# Drosophila melanogaster ND-MWFE (Complex I-MWFE)

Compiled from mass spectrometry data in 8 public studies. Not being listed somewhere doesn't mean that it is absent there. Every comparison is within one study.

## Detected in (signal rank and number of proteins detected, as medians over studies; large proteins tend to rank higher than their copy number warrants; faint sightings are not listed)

flight muscle; no. 420 of 2200 (1 study)
whole body; no. 770 of 4300 (2 studies, 720 to 810)
prepupa; no. 1000 of 6900 (1 study)
head; no. 1600 of 5100 (2 studies, 1300 to 2000)
testis; no. 1900 of 5700 (1 study)
midgut; no. 1300 of 2400 (1 study)

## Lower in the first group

POLγ exonuclease-deficient mtDNA mutator vs tamas wild-type control — whole third instar Drosophila melanogaster larvae — 3-fold (n=4)